## aspS Aspartate--tRNA ligase, Bacteroides thetaiotaomicron

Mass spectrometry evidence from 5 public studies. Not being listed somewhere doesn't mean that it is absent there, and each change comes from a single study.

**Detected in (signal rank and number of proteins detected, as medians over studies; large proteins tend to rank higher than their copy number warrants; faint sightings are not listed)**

* cultured cells (Bacteroides thetaiotaomicron with Agathobacter rectalis); #170 of 2000 (1 study)
* cultured cells; #210 of 1900 (4 studies, 150 to 480)

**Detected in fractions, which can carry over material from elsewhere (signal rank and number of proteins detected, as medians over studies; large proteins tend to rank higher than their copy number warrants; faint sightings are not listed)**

* cultured cells, membranes; #570 of 3200 (1 study)